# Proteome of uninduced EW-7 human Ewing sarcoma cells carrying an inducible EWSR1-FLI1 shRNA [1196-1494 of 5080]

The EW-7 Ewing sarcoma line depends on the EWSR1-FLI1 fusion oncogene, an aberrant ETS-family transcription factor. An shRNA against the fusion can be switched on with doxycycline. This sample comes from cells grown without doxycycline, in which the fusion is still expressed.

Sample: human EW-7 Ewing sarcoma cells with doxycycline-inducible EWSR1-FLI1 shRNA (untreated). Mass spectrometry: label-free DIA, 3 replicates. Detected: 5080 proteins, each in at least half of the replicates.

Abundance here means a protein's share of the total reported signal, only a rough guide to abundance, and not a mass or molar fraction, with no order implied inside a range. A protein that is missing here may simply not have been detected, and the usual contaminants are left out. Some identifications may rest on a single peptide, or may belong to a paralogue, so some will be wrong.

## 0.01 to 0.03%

| gene | protein |
| --- | --- |
| ABCF2 | ATP-binding cassette sub-family F member 2 |
| ABHD6 | Monoacylglycerol lipase ABHD6 |
| ADD1 | Alpha-adducin |
| ADRM1 | Proteasomal ubiquitin receptor ADRM1 |
| AIP | AH receptor-interacting protein |
| AK3 | GTP:AMP phosphotransferase AK3, mitochondrial |
| AKR1A1 | Aldo-keto reductase family 1 member A1 |
| ALDH3A2 | Aldehyde dehydrogenase family 3 member A2 |
| ANKRA2 | Ankyrin repeat family A protein 2 |
| AP1G1 | AP-1 complex subunit gamma-1 |
| APAF1 | Apoptotic protease-activating factor 1 |
| APEH | Acylamino-acid-releasing enzyme |
| ARF4 | ADP-ribosylation factor 4 |
| ARFGAP1 | ADP-ribosylation factor GTPase-activating protein 1 |
| ARHGEF6 | Rho guanine nucleotide exchange factor 6 |
| ARL3 | ADP-ribosylation factor-like protein 3 |
| ARPC3 | Actin-related protein 2/3 complex subunit 3 |
| ARRB1 | Beta-arrestin-1 |
| ASNS | Asparagine synthetase [glutamine-hydrolyzing] |
| BAX | Apoptosis regulator BAX |
| BCAT2 | Branched-chain-amino-acid aminotransferase, mitochondrial |
| BZW1 | eIF5-mimic protein 2 |
| CDK2 | Cyclin-dependent kinase 2 |
| CKAP4 | Cytoskeleton-associated protein 4 |
| CLASP1 | CLIP-associating protein 1 |
| CLPP | ATP-dependent Clp protease proteolytic subunit, mitochondrial |
| CLPX | ATP-dependent clpX-like chaperone, mitochondrial |
| CMBL | Carboxymethylenebutenolidase homolog |
| CMPK1 | UMP-CMP kinase |
| CNN2 | Calponin-2 |
| COPS2 | COP9 signalosome complex subunit 2 |
| COPS3 | COP9 signalosome complex subunit 3 |
| COPS8 | COP9 signalosome complex subunit 8 |
| COPZ1 | Coatomer subunit zeta-1 |
| CPSF3 | Cleavage and polyadenylation specificity factor subunit 3 |
| CRK | Adapter molecule crk |
| CSNK2A2 | Casein kinase II subunit alpha' |
| CTTN | Src substrate cortactin |
| CUL2 | Cullin-2 |
| DAP3 | Small ribosomal subunit protein mS29 |
| DBNL | Drebrin-like protein |
| DDI2 | Protein DDI1 homolog 2 |
| DIP2B | Disco-interacting protein 2 homolog B |
| DNAJA2 | DnaJ homolog subfamily A member 2 |
| DOCK10 | Dedicator of cytokinesis protein 10 |
| DOCK5 | Dedicator of cytokinesis protein 5 |
| DPP8 | Dipeptidyl peptidase 8 |
| DRG1 | Developmentally-regulated GTP-binding protein 1 |
| DST | Dystonin |
| DYNC1LI2 | Cytoplasmic dynein 1 light intermediate chain 2 |
| ECI2 | Enoyl-CoA delta isomerase 2 |
| EEF1E1 | Eukaryotic translation elongation factor 1 epsilon-1 |
| EHHADH | Peroxisomal bifunctional enzyme |
| ENTPD3 | Ectonucleoside triphosphate diphosphohydrolase 3 |
| EXOSC2 | Exosome complex component RRP4 |
| FAF2 | FAS-associated factor 2 |
| FAM167B | Protein FAM167B |
| GAA | Lysosomal alpha-glucosidase |
| GATAD2B | Transcriptional repressor p66-beta |
| GATD3 | Glutamine amidotransferase-like class 1 domain-containing protein 3, mitochondrial |
| GEMIN5 | Gem-associated protein 5 |
| GFUS | GDP-L-fucose synthase |
| GIGYF2 | GRB10-interacting GYF protein 2 |
| GIT1 | ARF GTPase-activating protein GIT1 |
| GNL3 | Guanine nucleotide-binding protein-like 3 |
| GORASP2 | Golgi reassembly-stacking protein 2 |
| GSTM3 | Glutathione S-transferase Mu 3 |
| GTPBP1 | GTP-binding protein 1 |
| H1-10 | Histone H1.10 |
| H1-4 | Histone H1.4 |
| HM13 | Signal peptide peptidase |
| HMGN5 | High mobility group nucleosome-binding domain-containing protein 5 |
| HNRNPLL | Heterogeneous nuclear ribonucleoprotein L-like |
| HOOK3 | Protein Hook homolog 3 |
| HSPA2 | Heat shock-related 70 kDa protein 2 |
| IDH3B | Isocitrate dehydrogenase [NAD] subunit beta, mitochondrial |
| KANK3 | KN motif and ankyrin repeat domain-containing protein 3 |
| KIF23 | Kinesin-like protein KIF23 |
| KIF2A | Kinesin-like protein KIF2A |
| LAMA3 | Laminin subunit alpha-3 |
| LANCL1 | Glutathione S-transferase LANCL1 |
| LIG1 | DNA ligase 1 |
| LIMA1 | LIM domain and actin-binding protein 1 |
| LUC7L3 | Luc7-like protein 3 |
| MAP1A | Microtubule-associated protein 1A |
| MCTS1 | Malignant T-cell-amplified sequence 1 |
| MEMO1 | Protein MEMO1 |
| MLEC | Malectin |
| MOGS | Mannosyl-oligosaccharide glucosidase |
| MRPL39 | Large ribosomal subunit protein mL39 |
| MTAP | S-methyl-5'-thioadenosine phosphorylase |
| MYL6 | Myosin light polypeptide 6 |
| MZT1 | Mitotic-spindle organizing protein 1 |
| NAA50 | N-alpha-acetyltransferase 50 |
| NADK2 | NAD kinase 2, mitochondrial |
| NAPA | Alpha-soluble NSF attachment protein |
| NCF2 | Neutrophil cytosol factor 2 |
| NDUFA4 | Cytochrome c oxidase subunit NDUFA4 |
| NID2 | Nidogen-2 |
| NIFK | MKI67 FHA domain-interacting nucleolar phosphoprotein |
| NLE1 | Notchless protein homolog 1 |
| NLRP7 | NACHT, LRR and PYD domains-containing protein 7 |
| NME2 | Nucleoside diphosphate kinase B |
| NOSIP | Nitric oxide synthase-interacting protein |
| NUB1 | NEDD8 ultimate buster 1 |
| NUCKS1 | Nuclear ubiquitous casein and cyclin-dependent kinase substrate 1 |
| NUDT4 | Diphosphoinositol polyphosphate phosphohydrolase 2 |
| NUP153 | Nuclear pore complex protein Nup153 |
| NUP205 | Nuclear pore complex protein Nup205 |
| NVL | Nuclear valosin-containing protein-like |
| OBSL1 | Obscurin-like protein 1 |
| OCIAD1 | OCIA domain-containing protein 1 |
| PAIP1 | Polyadenylate-binding protein-interacting protein 1 |
| PARP9 | Protein mono-ADP-ribosyltransferase PARP9 |
| PBK | Lymphokine-activated killer T-cell-originated protein kinase |
| PGAM5 | Serine/threonine-protein phosphatase PGAM5, mitochondrial |
| PLOD1 | Procollagen-lysine,2-oxoglutarate 5-dioxygenase 1 |
| PLXND1 | Plexin-D1 |
| PM20D2 | Xaa-Arg dipeptidase |
| PMPCA | Mitochondrial-processing peptidase subunit alpha |
| PMPCB | Mitochondrial-processing peptidase subunit beta |
| POLD1 | DNA polymerase delta catalytic subunit |
| PPCS | Phosphopantothenate--cysteine ligase |
| PPID | Peptidyl-prolyl cis-trans isomerase D |
| PPIL1 | Peptidyl-prolyl cis-trans isomerase-like 1 |
| PSME3 | Proteasome activator complex subunit 3 |
| PTK2 | Focal adhesion kinase 1 |
| PTPA | Serine/threonine-protein phosphatase 2A activator |
| PYM1 | Partner of Y14 and mago |
| RAB18 | Ras-related protein Rab-18 |
| RAB5B | Ras-related protein Rab-5B |
| RAD23A | UV excision repair protein RAD23 homolog A |
| RAD23B | UV excision repair protein RAD23 homolog B |
| RAE1 | mRNA export factor RAE1 |
| RALGAPB | Ral GTPase-activating protein subunit beta |
| RAP1GDS1 | Rap1 GTPase-GDP dissociation stimulator 1 |
| RCN2 | Reticulocalbin-2 |
| RCOR1 | REST corepressor 1 |
| RECQL | ATP-dependent DNA helicase Q1 |
| RFC2 | Replication factor C subunit 2 |
| RFC4 | Replication factor C subunit 4 |
| RFC5 | Replication factor C subunit 5 |
| RO60 | RNA-binding protein RO60 |
| RPA2 | Replication protein A 32 kDa subunit |
| RPF2 | Ribosome production factor 2 homolog |
| RPL37A | Large ribosomal subunit protein eL43 |
| RPRD1B | Regulation of nuclear pre-mRNA domain-containing protein 1B |
| RRP1 | Ribosomal RNA processing protein 1 homolog A |
| RSU1 | Ras suppressor protein 1 |
| RTRAF | RNA transcription, translation and transport factor protein |
| SACM1L | Phosphatidylinositol-3-phosphatase SAC1 |
| SART1 | U4/U6.U5 tri-snRNP-associated protein 1 |
| SCARB2 | Lysosome membrane protein 2 |
| SEC23IP | SEC23-interacting protein |
| SEPHS1 | Selenide, water dikinase 1 |
| SERPINB6 | Serpin B6 |
| SETD2 | Histone-lysine N-methyltransferase SETD2 |
| SF3B4 | Splicing factor 3B subunit 4 |
| SHC1 | SHC-transforming protein 1 |
| SLC25A24 | Mitochondrial adenyl nucleotide antiporter SLC25A24 |
| SLC6A9 | Sodium- and chloride-dependent glycine transporter 1 |
| SMAP | Small acidic protein |
| SMARCB1 | SWI/SNF-related matrix-associated actin-dependent regulator of chromatin subfamily B member 1 |
| SMCHD1 | Structural maintenance of chromosomes flexible hinge domain-containing protein 1 |
| SNX1 | Sorting nexin-1 |
| SOD1 | Superoxide dismutase [Cu-Zn] |
| SQOR | Sulfide:quinone oxidoreductase, mitochondrial |
| SUCLA2 | Succinate--CoA ligase [ADP-forming] subunit beta, mitochondrial |
| SUN2 | SUN domain-containing protein 2 |
| TAF15 | TATA-binding protein-associated factor 2N |
| TBC1D15 | TBC1 domain family member 15 |
| TCF25 | Ribosome quality control complex subunit TCF25 |
| TIMM44 | Mitochondrial import inner membrane translocase subunit TIM44 |
| TIMP3 | Metalloproteinase inhibitor 3 |
| TMOD3 | Tropomodulin-3 |
| TRMT112 | Multifunctional methyltransferase subunit TRM112-like protein |
| TSNAX | Translin-associated protein X |
| UBE2O | (E3-independent) E2 ubiquitin-conjugating enzyme |
| UBE2V1 | Ubiquitin-conjugating enzyme E2 variant 1 |
| UBE2Z | Ubiquitin-conjugating enzyme E2 Z |
| UFL1 | E3 UFM1-protein ligase 1 |
| USP4 | Ubiquitin carboxyl-terminal hydrolase 4 |
| USP8 | Ubiquitin carboxyl-terminal hydrolase 8 |
| UTS2 | Urotensin-2 |
| VILL | Villin-like protein |
| VPS4B | Vacuolar protein sorting-associated protein 4B |
| WDR12 | Ribosome biogenesis protein WDR12 |
| WTAP | Pre-mRNA-splicing regulator WTAP |
| ZNF207 | BUB3-interacting and GLEBS motif-containing protein ZNF207 |
| ZZEF1 | Zinc finger ZZ-type and EF-hand domain-containing protein 1 |

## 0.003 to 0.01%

| gene | name |
| --- | --- |
| ACAD9 | Complex I assembly factor ACAD9, mitochondrial |
| ACADM | Medium-chain specific acyl-CoA dehydrogenase, mitochondrial |
| ACBD3 | Golgi resident protein GCP60 |
| AP3B1 | AP-3 complex subunit beta-1 |
| ATP5MK | ATP synthase F(0) complex subunit k, mitochondrial |
| BAZ2A | Bromodomain adjacent to zinc finger domain protein 2A |
| BCCIP | BRCA2 and CDKN1A-interacting protein |
| BIRC6 | Dual E2 ubiquitin-conjugating enzyme/E3 ubiquitin-protein ligase BIRC6 |
| BYSL | Bystin |
| CBR4 | 3-oxoacyl-[acyl-carrier-protein] reductase |
| CBX1 | Chromobox protein homolog 1 |
| CCDC47 | PAT complex subunit CCDC47 |
| CHMP4B | Charged multivesicular body protein 4b |
| CHORDC1 | Cysteine and histidine-rich domain-containing protein 1 |
| CNOT7 | CCR4-NOT transcription complex subunit 7 |
| CORO1B | Coronin-1B |
| CRNKL1 | Crooked neck-like protein 1 |
| CSTF1 | Cleavage stimulation factor subunit 1 |
| CUL1 | Cullin-1 |
| CUL3 | Cullin-3 |
| CYP20A1 | Cytochrome P450 20A1 |
| DCTN3 | Dynactin subunit 3 |
| DHCR24 | Delta(24)-sterol reductase |
| DNAAF5 | Dynein axonemal assembly factor 5 |
| DPM1 | Dolichol-phosphate mannosyltransferase subunit 1 |
| DTYMK | Thymidylate kinase |
| EEF2K | Eukaryotic elongation factor 2 kinase |
| EIF2AK2 | Interferon-induced, double-stranded RNA-activated protein kinase |
| EIF3K | Eukaryotic translation initiation factor 3 subunit K |
| ELOC | Elongin-C |
| EXOSC9 | Exosome complex component RRP45 |
| FBXO38 | F-box only protein 38 |
| GAPVD1 | GTPase-activating protein and VPS9 domain-containing protein 1 |
| GBP2 | Guanylate-binding protein 2 |
| GGCT | Gamma-glutamylcyclotransferase |
| GNAI3 | Guanine nucleotide-binding protein G(i) subunit alpha-3 |
| GOLIM4 | Golgi integral membrane protein 4 |
| HSPE1 | 10 kDa heat shock protein, mitochondrial |
| IGF2BP3 | Insulin-like growth factor 2 mRNA-binding protein 3 |
| ILVBL | 2-hydroxyacyl-CoA lyase 2 |
| IVD | Isovaleryl-CoA dehydrogenase, mitochondrial |
| LRRFIP1 | Leucine-rich repeat flightless-interacting protein 1 |
| MAGED2 | Melanoma-associated antigen D2 |
| MBD3 | Methyl-CpG-binding domain protein 3 |
| MRM1 | rRNA methyltransferase 1, mitochondrial |
| NAA10 | N-alpha-acetyltransferase 10 |
| NACA2 | Nascent polypeptide-associated complex subunit alpha-2 |
| NCLN | BOS complex subunit NCLN |
| NDUFA10 | NADH dehydrogenase [ubiquinone] 1 alpha subcomplex subunit 10, mitochondrial |
| NDUFS7 | NADH dehydrogenase [ubiquinone] iron-sulfur protein 7, mitochondrial |
| NT5C | 5'(3')-deoxyribonucleotidase, cytosolic type |
| NXF1 | Nuclear RNA export factor 1 |
| OPA1 | Dynamin-like GTPase OPA1, mitochondrial |
| OPLAH | 5-oxoprolinase |
| OR1M1 | Olfactory receptor 1M1 |
| OSBP | Oxysterol-binding protein 1 |
| PABPC4 | Polyadenylate-binding protein 4 |
| PABPN1 | Polyadenylate-binding protein 2 |
| PATJ | InaD-like protein |
| PDIA5 | Protein disulfide-isomerase A5 |
| PDS5B | Sister chromatid cohesion protein PDS5 homolog B |
| PGRMC1 | Membrane-associated progesterone receptor component 1 |
| PGRMC2 | Membrane-associated progesterone receptor component 2 |
| PLCG1 | 1-phosphatidylinositol 4,5-bisphosphate phosphodiesterase gamma-1 |
| PLRG1 | Pleiotropic regulator 1 |
| POGZ | Pogo transposable element with ZNF domain |
| POR | NADPH--cytochrome P450 reductase |
| PPP1CC | Serine/threonine-protein phosphatase PP1-gamma catalytic subunit |
| PPWD1 | Peptidylprolyl isomerase domain and WD repeat-containing protein 1 |
| PREP | Prolyl endopeptidase |
| PRKAR1A | cAMP-dependent protein kinase type I-alpha regulatory subunit |
| PRPF3 | U4/U6 small nuclear ribonucleoprotein Prp3 |
| PTBP2 | Polypyrimidine tract-binding protein 2 |
| PTK2B | Protein-tyrosine kinase 2-beta |
| PTPN23 | Tyrosine-protein phosphatase non-receptor type 23 |
| RAB1A | Ras-related protein Rab-1A |
| RAVER1 | Ribonucleoprotein PTB-binding 1 |
| RP2 | Protein XRP2 |
| RPA3 | Replication protein A 14 kDa subunit |
| S100A10 | Protein S100-A10 |
| SAMM50 | Sorting and assembly machinery component 50 homolog |
| SDHB | Succinate dehydrogenase [ubiquinone] iron-sulfur subunit, mitochondrial |
| SEC61B | Protein transport protein Sec61 subunit beta |
| SEPTIN6 | Septin-6 |
| SH3GL1 | Endophilin-A2 |
| SMARCE1 | SWI/SNF-related matrix-associated actin-dependent regulator of chromatin subfamily E member 1 |
| SNW1 | SNW domain-containing protein 1 |
| SRPRB | Signal recognition particle receptor subunit beta |
| SRRM1 | Serine/arginine repetitive matrix protein 1 |
| STK4 | Serine/threonine-protein kinase 4 |
| STRBP | Spermatid perinuclear RNA-binding protein |
| SYT1 | Synaptotagmin-1 |
| TBCA | Tubulin-specific chaperone A |
| TIAL1 | Nucleolysin TIAR |
| TKFC | Triokinase/FMN cyclase |
| TMX3 | Protein disulfide-isomerase TMX3 |
| TNPO2 | Transportin-2 |
| TRMT10C | tRNA methyltransferase 10 homolog C |
| TSPAN13 | Tetraspanin-13 |
| TUBGCP3 | Gamma-tubulin complex component 3 |
| UBA6 | Ubiquitin-like modifier-activating enzyme 6 |
| UFD1 | Ubiquitin recognition factor in ER-associated degradation protein 1 |
| UFM1 | Ubiquitin-fold modifier 1 |
| UTP11 | Probable U3 small nucleolar RNA-associated protein 11 |
| VPS13C | Intermembrane lipid transfer protein VPS13C |
| WASHC5 | WASH complex subunit 5 |
| ZC3H11A | Zinc finger CCCH domain-containing protein 11A |
| ZFR | Zinc finger RNA-binding protein |
| ZNF638 | Zinc finger protein 638 |